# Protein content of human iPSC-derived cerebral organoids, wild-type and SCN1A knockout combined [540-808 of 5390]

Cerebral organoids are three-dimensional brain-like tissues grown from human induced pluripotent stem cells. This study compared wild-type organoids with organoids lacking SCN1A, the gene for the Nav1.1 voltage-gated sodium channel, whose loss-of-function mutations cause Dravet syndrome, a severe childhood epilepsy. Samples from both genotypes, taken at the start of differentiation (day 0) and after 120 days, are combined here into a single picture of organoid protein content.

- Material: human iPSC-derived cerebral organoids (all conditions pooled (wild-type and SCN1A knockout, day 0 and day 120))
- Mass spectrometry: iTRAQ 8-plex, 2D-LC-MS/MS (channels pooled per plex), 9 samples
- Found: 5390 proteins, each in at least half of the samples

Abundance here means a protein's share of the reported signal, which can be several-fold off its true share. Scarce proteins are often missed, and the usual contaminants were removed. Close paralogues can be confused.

| symbol | name | amount (%) |
| --- | --- | --- |
| SEPTIN11 | Septin-11 | 0.033 |
| SAFB | Scaffold attachment factor B1 | 0.033 |
| TOP2B | DNA topoisomerase 2-beta | 0.033 |
| MSH6 | DNA mismatch repair protein Msh6 | 0.033 |
| UGGT1 | UDP-glucose:glycoprotein glucosyltransferase 1 | 0.033 |
| RHOA | Transforming protein RhoA | 0.033 |
| SF3A1 | Splicing factor 3A subunit 1 | 0.033 |
| CBS | Cystathionine beta-synthase | 0.033 |
| RPL27A | Large ribosomal subunit protein uL15 | 0.033 |
| FABP1 | Fatty acid-binding protein, liver | 0.033 |
| BBS9 | Protein PTHB1 | 0.032 |
| RPL36 | Large ribosomal subunit protein eL36 | 0.032 |
| ACSL4 | Long-chain-fatty-acid--CoA ligase 4 | 0.032 |
| KRT19 | Keratin, type I cytoskeletal 19 | 0.032 |
| PCMT1 | Protein-L-isoaspartate(D-aspartate) O-methyltransferase | 0.032 |
| NLN | Neurolysin, mitochondrial | 0.032 |
| SNU13 | NHP2-like protein 1 | 0.032 |
| TPM1 | Tropomyosin alpha-1 chain | 0.032 |
| EIF4B | Eukaryotic translation initiation factor 4B | 0.032 |
| TLN1 | Talin-1 | 0.032 |
| DNAJA2 | DnaJ homolog subfamily A member 2 | 0.032 |
| ARF4 | ADP-ribosylation factor 4 | 0.032 |
| HNRNPDL | Heterogeneous nuclear ribonucleoprotein D-like | 0.032 |
| RPL18 | Large ribosomal subunit protein eL18 | 0.032 |
| MYO5A | Unconventional myosin-Va | 0.032 |
| CALD1 | Caldesmon | 0.031 |
| ALDH2 | Aldehyde dehydrogenase, mitochondrial | 0.031 |
| ATP5PF | ATP synthase peripheral stalk subunit F6, mitochondrial | 0.031 |
| BSG | Basigin | 0.031 |
| IQGAP1 | Ras GTPase-activating-like protein IQGAP1 | 0.031 |
| ACAA2 | 3-ketoacyl-CoA thiolase, mitochondrial | 0.031 |
| PAFAH1B3 | Platelet-activating factor acetylhydrolase IB subunit alpha1 | 0.03 |
| ALDH9A1 | 4-trimethylaminobutyraldehyde dehydrogenase | 0.03 |
| NUDC | Nuclear migration protein nudC | 0.03 |
| COPB2 | Coatomer subunit beta' | 0.03 |
| RAB14 | Ras-related protein Rab-14 | 0.03 |
| TAGLN2 | Transgelin-2 | 0.03 |
| SMS | Spermine synthase | 0.03 |
| FKBP3 | Peptidyl-prolyl cis-trans isomerase FKBP3 | 0.03 |
| ACTR2 | Actin-related protein 2 | 0.03 |
| RPL13 | Large ribosomal subunit protein eL13 | 0.03 |
| LRRC47 | Leucine-rich repeat-containing protein 47 | 0.03 |
| H1-2 | Histone H1.2 | 0.03 |
| HPRT1 | Hypoxanthine-guanine phosphoribosyltransferase | 0.03 |
| USP14 | Ubiquitin carboxyl-terminal hydrolase 14 | 0.03 |
| SKP1 | S-phase kinase-associated protein 1 | 0.03 |
| RPL24 | Large ribosomal subunit protein eL24 | 0.03 |
| DLAT | Dihydrolipoyllysine-residue acetyltransferase component of pyruvate dehydrogenase complex, mitochondrial | 0.03 |
| PFN2 | Profilin | 0.03 |
| MAPK1 | Mitogen-activated protein kinase 1 | 0.03 |
| ALDOC | Fructose-bisphosphate aldolase C | 0.03 |
| PRPF19 | Pre-mRNA-processing factor 19 | 0.03 |
| PUF60 | Poly(U)-binding-splicing factor PUF60 | 0.029 |
| HMGB3 | High mobility group protein B3 | 0.029 |
| KARS1 | Lysine--tRNA ligase | 0.029 |
| ANK2 | Ankyrin-2 | 0.029 |
| RTRAF | RNA transcription, translation and transport factor protein | 0.029 |
| CTNNA1 | Catenin alpha-1 | 0.029 |
| FARSB | Phenylalanine--tRNA ligase beta subunit | 0.029 |
| MCM6 | DNA replication licensing factor MCM6 | 0.029 |
| ALDH6A1 | Methylmalonate-semialdehyde/malonate-semialdehyde dehydrogenase [acylating], mitochondrial | 0.029 |
| EEF1A2 | Elongation factor 1-alpha 2 | 0.029 |
| NNT | NAD(P) transhydrogenase, mitochondrial | 0.029 |
| DSTN | Destrin | 0.029 |
| RPL32 | Large ribosomal subunit protein eL32 | 0.029 |
| IPO7 | Importin-7 | 0.029 |
| ADAR | Double-stranded RNA-specific adenosine deaminase | 0.029 |
| CKMT1A | Creatine kinase U-type, mitochondrial | 0.029 |
| RANGAP1 | Ran GTPase-activating protein 1 | 0.029 |
| PSMA2 | Proteasome subunit alpha type-2 | 0.029 |
| MACROH2A1 | Core histone macro-H2A.1 | 0.029 |
| COTL1 | Coactosin-like protein | 0.029 |
| EIF4A2 | Eukaryotic initiation factor 4A-II | 0.029 |
| RAB5C | Ras-related protein Rab-5C | 0.029 |
| PSMD12 | 26S proteasome non-ATPase regulatory subunit 12 | 0.029 |
| PSMD7 | 26S proteasome non-ATPase regulatory subunit 7 | 0.029 |
| DDOST | Dolichyl-diphosphooligosaccharide--protein glycosyltransferase 48 kDa subunit | 0.028 |
| CAMK2B | Calcium/calmodulin-dependent protein kinase type II subunit beta | 0.028 |
| RPL30 | Large ribosomal subunit protein eL30 | 0.028 |
| TXNRD1 | Thioredoxin reductase 1, cytoplasmic | 0.028 |
| HDGF | Hepatoma-derived growth factor | 0.028 |
| LTA4H | Leukotriene A-4 hydrolase | 0.028 |
| MSH2 | DNA mismatch repair protein Msh2 | 0.028 |
| CALU | Calumenin | 0.028 |
| TAGLN | Transgelin | 0.028 |
| RCN2 | Reticulocalbin-2 | 0.028 |
| VAPA | Vesicle-associated membrane protein-associated protein A | 0.028 |
| CTSC | Dipeptidyl peptidase 1 | 0.028 |
| ARL8A | ADP-ribosylation factor-like protein 8A | 0.028 |
| SMARCC1 | SWI/SNF complex subunit SMARCC1 | 0.028 |
| MUC2 | Mucin-2 | 0.027 |
| RPL26 | Large ribosomal subunit protein uL24 | 0.027 |
| COX5A | Cytochrome c oxidase subunit 5A, mitochondrial | 0.027 |
| RUFY3 | Protein RUFY3 | 0.027 |
| SNRPD3 | Small nuclear ribonucleoprotein Sm D3 | 0.027 |
| MACROH2A2 | Core histone macro-H2A.2 | 0.027 |
| RALA | Ras-related protein Ral-A | 0.027 |
| ASAH1 | Acid ceramidase | 0.027 |
| HADHB | Trifunctional enzyme subunit beta, mitochondrial | 0.027 |
| GNAS | Guanine nucleotide-binding protein G(s) subunit alpha isoforms XLas | 0.027 |
| UQCRC2 | Cytochrome b-c1 complex subunit 2, mitochondrial | 0.027 |
| VPS35 | Vacuolar protein sorting-associated protein 35 | 0.027 |
| CXADR | Coxsackievirus and adenovirus receptor | 0.027 |
| OPA1 | Dynamin-like GTPase OPA1, mitochondrial | 0.026 |
| DNAJA1 | DnaJ homolog subfamily A member 1 | 0.026 |
| ABCE1 | ATP-binding cassette sub-family E member 1 | 0.026 |
| MDN1 | Midasin | 0.026 |
| NUP93 | Nuclear pore complex protein Nup93 | 0.026 |
| KLC1 | Kinesin light chain 1 | 0.026 |
| PGM2L1 | Glucose 1,6-bisphosphate synthase | 0.026 |
| PSMB5 | Proteasome subunit beta type-5 | 0.026 |
| PFAS | Phosphoribosylformylglycinamidine synthase | 0.026 |
| MARCKSL1 | MARCKS-related protein | 0.026 |
| PDCD6IP | Programmed cell death 6-interacting protein | 0.026 |
| AP2A2 | AP-2 complex subunit alpha-2 | 0.026 |
| FXR1 | RNA-binding protein FXR1 | 0.026 |
| MIF | Macrophage migration inhibitory factor | 0.026 |
| ELOB | Elongin-B | 0.026 |
| CSDE1 | Cold shock domain-containing protein E1 | 0.026 |
| HUWE1 | E3 ubiquitin-protein ligase HUWE1 | 0.026 |
| PSMB3 | Proteasome subunit beta type-3 | 0.026 |
| UBE2V1 | Ubiquitin-conjugating enzyme E2 variant 1 | 0.026 |
| RAD23B | UV excision repair protein RAD23 homolog B | 0.025 |
| LRRC59 | Leucine-rich repeat-containing protein 59 | 0.025 |
| ASNS | Asparagine synthetase [glutamine-hydrolyzing] | 0.025 |
| RAB3A | Ras-related protein Rab-3A | 0.025 |
| ANP32A | Acidic leucine-rich nuclear phosphoprotein 32 family member A | 0.025 |
| EIF4G2 | Eukaryotic translation initiation factor 4 gamma 2 | 0.025 |
| USP7 | Ubiquitin carboxyl-terminal hydrolase 7 | 0.025 |
| DYNC1LI1 | Cytoplasmic dynein 1 light intermediate chain 1 | 0.025 |
| FDPS | Farnesyl pyrophosphate synthase | 0.025 |
| RPL31 | Large ribosomal subunit protein eL31 | 0.025 |
| HEXB | Beta-hexosaminidase subunit beta | 0.025 |
| TXNL1 | Thioredoxin-like protein 1 | 0.025 |
| PFKL | ATP-dependent 6-phosphofructokinase, liver type | 0.025 |
| ATAD3A | ATPase family AAA domain-containing protein 3A | 0.025 |
| APOE | Apolipoprotein E | 0.025 |
| HACD3 | Very-long-chain (3R)-3-hydroxyacyl-CoA dehydratase 3 | 0.025 |
| ALDH18A1 | Delta-1-pyrroline-5-carboxylate synthase | 0.025 |
| CCAR2 | Cell cycle and apoptosis regulator protein 2 | 0.025 |
| UBR4 | E3 ubiquitin-protein ligase UBR4 | 0.025 |
| MAP1LC3A | Microtubule-associated protein 1 light chain 3 alpha | 0.025 |
| CAPN1 | Calpain-1 catalytic subunit | 0.025 |
| ALYREF | THO complex subunit 4 | 0.025 |
| SNRPD1 | Small nuclear ribonucleoprotein Sm D1 | 0.025 |
| EIF3E | Eukaryotic translation initiation factor 3 subunit E | 0.025 |
| CNP | 2',3'-cyclic-nucleotide 3'-phosphodiesterase | 0.025 |
| GATD3 | Glutamine amidotransferase-like class 1 domain-containing protein 3, mitochondrial | 0.024 |
| LAP3 | Cytosol aminopeptidase | 0.024 |
| SRSF6 | Serine/arginine-rich splicing factor 6 | 0.024 |
| UPF1 | Regulator of nonsense transcripts 1 | 0.024 |
| TMPO | Lamina-associated polypeptide 2, isoform alpha | 0.024 |
| EIF4H | Eukaryotic translation initiation factor 4H | 0.024 |
| HDAC2 | Histone deacetylase 2 | 0.024 |
| CSNK2B | Casein kinase II subunit beta | 0.024 |
| DNM1L | Dynamin-1-like protein | 0.024 |
| PSMB4 | Proteasome subunit beta type-4 | 0.024 |
| CHD4 | Chromodomain-helicase-DNA-binding protein 4 | 0.024 |
| UQCRB | Cytochrome b-c1 complex subunit 7 | 0.024 |
| LRP1 | Prolow-density lipoprotein receptor-related protein 1 | 0.024 |
| CASK | Peripheral plasma membrane protein CASK | 0.024 |
| RPS15A | 40S ribosomal protein S15a | 0.024 |
| L1CAM | Neural cell adhesion molecule L1 | 0.024 |
| GSPT1 | Eukaryotic peptide chain release factor GTP-binding subunit ERF3A | 0.024 |
| ADD1 | Alpha-adducin | 0.024 |
| UBE2L3 | Ubiquitin-conjugating enzyme E2 L3 | 0.023 |
| PSMA3 | Proteasome subunit alpha type-3 | 0.023 |
| HSPB1 | Heat shock protein beta-1 | 0.023 |
| ATP6V1E1 | V-type proton ATPase subunit E 1 | 0.023 |
| CAPRIN1 | Caprin-1 | 0.023 |
| EPHX1 | Epoxide hydrolase 1 | 0.023 |
| SLC25A11 | Mitochondrial 2-oxoglutarate/malate carrier protein | 0.023 |
| PSMB2 | Proteasome subunit beta type-2 | 0.023 |
| G3BP2 | Ras GTPase-activating protein-binding protein 2 | 0.023 |
| NAMPT | Nicotinamide phosphoribosyltransferase | 0.023 |
| CDC37 | Hsp90 co-chaperone Cdc37 | 0.023 |
| RPL14 | Large ribosomal subunit protein eL14 | 0.023 |
| G6PD | Glucose-6-phosphate 1-dehydrogenase | 0.023 |
| RAB18 | Ras-related protein Rab-18 | 0.023 |
| ATP5PB | ATP synthase peripheral stalk subunit b, mitochondrial | 0.023 |
| RPL35A | Large ribosomal subunit protein eL33 | 0.023 |
| USO1 | General vesicular transport factor p115 | 0.023 |
| PTCD1 | Pentatricopeptide repeat-containing protein 1, mitochondrial | 0.023 |
| SRI | Sorcin | 0.023 |
| GFPT1 | Glutamine--fructose-6-phosphate aminotransferase [isomerizing] 1 | 0.023 |
| H2AX | Histone H2AX | 0.023 |
| NUMA1 | Nuclear mitotic apparatus protein 1 | 0.022 |
| FHL1 | Four and a half LIM domains protein 1 | 0.022 |
| TRA2B | Transformer-2 protein homolog beta | 0.022 |
| VSNL1 | Visinin-like protein 1 | 0.022 |
| ME2 | NAD-dependent malic enzyme, mitochondrial | 0.022 |
| CNN3 | Calponin-3 | 0.022 |
| CACNA2D1 | Voltage-dependent calcium channel subunit alpha-2/delta-1 | 0.022 |
| SLC2A1 | Solute carrier family 2, facilitated glucose transporter member 1 | 0.022 |
| SCARB2 | Lysosome membrane protein 2 | 0.022 |
| TOMM40 | Mitochondrial import receptor subunit TOM40 homolog | 0.022 |
| SDHA | Succinate dehydrogenase [ubiquinone] flavoprotein subunit, mitochondrial | 0.022 |
| A0A1W2PNV4 | Actin-related protein 2/3 complex subunit 1A | 0.022 |
| SLC2A3/SLC2A14 | Solute carrier family 2, facilitated glucose transporter member 3 | 0.022 |
| QARS1 | Glutamine--tRNA ligase | 0.022 |
| SCP2 | Sterol carrier protein 2 | 0.022 |
| SMC3 | Structural maintenance of chromosomes protein 3 | 0.022 |
| CTNND1 | Catenin delta 1 | 0.022 |
| SFXN1 | Sideroflexin-1 | 0.022 |
| PREP | Prolyl endopeptidase | 0.022 |
| GSTM3 | Glutathione S-transferase Mu 3 | 0.022 |
| SMC1A | Structural maintenance of chromosomes protein 1A | 0.022 |
| OGA | Protein O-GlcNAcase | 0.022 |
| NUDT21 | Cleavage and polyadenylation specificity factor subunit 5 | 0.022 |
| KPNA4 | Importin subunit alpha-3 | 0.022 |
| COX4I1 | Cytochrome c oxidase subunit 4 isoform 1, mitochondrial | 0.022 |
| MAT2A | S-adenosylmethionine synthase isoform type-2 | 0.022 |
| RHOB | Rho-related GTP-binding protein RhoB | 0.021 |
| ATP1B3 | Sodium/potassium-transporting ATPase subunit beta-3 | 0.021 |
| TIMM44 | Mitochondrial import inner membrane translocase subunit TIM44 | 0.021 |
| STMN2 | Stathmin-2 | 0.021 |
| PCK2 | Phosphoenolpyruvate carboxykinase [GTP], mitochondrial | 0.021 |
| DYNC1I2 | Cytoplasmic dynein 1 intermediate chain 2 | 0.021 |
| RPL37A | Large ribosomal subunit protein eL43 | 0.021 |
| PSMD14 | 26S proteasome non-ATPase regulatory subunit 14 | 0.021 |
| EPB41L3 | Band 4.1-like protein 3 | 0.021 |
| PGLS | 6-phosphogluconolactonase | 0.021 |
| UBE2I | SUMO-conjugating enzyme UBC9 | 0.021 |
| HADH | Hydroxyacyl-coenzyme A dehydrogenase, mitochondrial | 0.021 |
| SF3A3 | Splicing factor 3A subunit 3 | 0.021 |
| HSD17B12 | Very-long-chain 3-oxoacyl-CoA reductase | 0.021 |
| EIF3I | Eukaryotic translation initiation factor 3 subunit I | 0.021 |
| ARPC4 | Actin-related protein 2/3 complex subunit 4 | 0.021 |
| SOD2 | Superoxide dismutase [Mn], mitochondrial | 0.021 |
| SRSF9 | Serine/arginine-rich splicing factor 9 | 0.021 |
| POR | NADPH--cytochrome P450 reductase | 0.021 |
| RPA1 | Replication protein A 70 kDa DNA-binding subunit | 0.021 |
| PRCP | Lysosomal Pro-X carboxypeptidase | 0.021 |
| ETF1 | Eukaryotic peptide chain release factor subunit 1 | 0.021 |
| OTUB1 | Ubiquitin thioesterase OTUB1 | 0.021 |
| IRGQ | Immunity-related GTPase family Q protein | 0.021 |
| EIF2S1 | Eukaryotic translation initiation factor 2 subunit 1 | 0.021 |
| ATAT1 | Alpha-tubulin N-acetyltransferase 1 | 0.021 |
| NAA15 | N-alpha-acetyltransferase 15, NatA auxiliary subunit | 0.021 |
| NCKAP1 | Nck-associated protein 1 | 0.021 |
| ARL3 | ADP-ribosylation factor-like protein 3 | 0.021 |
| CAPZA1 | F-actin-capping protein subunit alpha-1 | 0.021 |
| CSNK2A1/CSNK2A3 | Casein kinase II subunit alpha | 0.021 |
| CHORDC1 | Cysteine and histidine-rich domain-containing protein 1 | 0.021 |
| ETFA | Electron transfer flavoprotein subunit alpha, mitochondrial | 0.02 |
| RPL34 | Large ribosomal subunit protein eL34 | 0.02 |
| EIF3L | Eukaryotic translation initiation factor 3 subunit L | 0.02 |
| ELAVL1 | ELAV-like protein 1 | 0.02 |
| ACACA | Acetyl-CoA carboxylase 1 | 0.02 |
| EIF3F | Eukaryotic translation initiation factor 3 subunit F | 0.02 |
| HDLBP | Vigilin | 0.02 |
| DHCR24 | Delta(24)-sterol reductase | 0.02 |
| PABPC4 | Polyadenylate-binding protein 4 | 0.02 |
| ANP32E | Acidic leucine-rich nuclear phosphoprotein 32 family member E | 0.02 |
| AIMP1 | Aminoacyl tRNA synthase complex-interacting multifunctional protein 1 | 0.02 |
| ARCN1 | Coatomer subunit delta | 0.02 |
| LMF1 | Lipase maturation factor 1 | 0.02 |
| DNM2 | Dynamin-2 | 0.02 |
| SERPINB9 | Serpin B9 | 0.02 |
| PSMD8 | 26S proteasome non-ATPase regulatory subunit 8 | 0.02 |
| DLST | Dihydrolipoyllysine-residue succinyltransferase component of 2-oxoglutarate dehydrogenase complex, mitochondrial | 0.02 |
| ADD2 | Beta-adducin | 0.02 |
| CYFIP2 | Cytoplasmic FMR1-interacting protein 2 | 0.02 |
| SNRNP70 | U1 small nuclear ribonucleoprotein 70 kDa | 0.02 |
| APRT | Adenine phosphoribosyltransferase | 0.02 |
| HNRNPUL1 | Heterogeneous nuclear ribonucleoprotein U-like protein 1 | 0.02 |
| EIF5 | Eukaryotic translation initiation factor 5 | 0.02 |
| NDUFS1 | NADH-ubiquinone oxidoreductase 75 kDa subunit, mitochondrial | 0.02 |
| TBCB | Tubulin-folding cofactor B | 0.02 |